# CSRP3 – Cysteine and glycine-rich protein 3, Bos taurus

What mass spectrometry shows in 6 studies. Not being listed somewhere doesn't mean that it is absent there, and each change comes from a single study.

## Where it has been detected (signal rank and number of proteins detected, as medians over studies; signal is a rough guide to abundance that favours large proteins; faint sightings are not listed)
- skeletal muscle: rank 93 of 590 (2 studies, 66 to 120)
- granulosa cells: rank 250 of 4100 (1 study)
- corpus luteum: rank 170 of 1700 (1 study)
- longissimus thoracis muscle: rank 190 of 600 (1 study)

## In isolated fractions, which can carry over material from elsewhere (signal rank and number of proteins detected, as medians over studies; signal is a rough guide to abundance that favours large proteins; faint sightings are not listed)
- heart, mitochondria: rank 320 of 3500 (1 study)

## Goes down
- estrous cycle day 8-12 vs day 5-7 — corpus luteum of German Fleckvieh dairy cows — 4.7x (n=8)